Rhodotorula toruloides RHTO_06926 (PH domain containing protein) [M7WTH2]

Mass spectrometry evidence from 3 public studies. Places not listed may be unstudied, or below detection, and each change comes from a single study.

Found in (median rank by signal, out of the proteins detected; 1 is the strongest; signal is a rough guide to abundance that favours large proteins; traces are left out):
- cultured cells | rank 750 of 2800 (3 studies, 740 to 840)

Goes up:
- 120 h stationary phase vs 48 h exponential phase, in Rhodotorula toruloides cells grown on xylose in batch bioreactors: 3x (n=3)
- 168 h late stationary phase vs 48 h exponential phase, in Rhodotorula toruloides cells grown on xylose in batch bioreactors: 3.7x (n=3)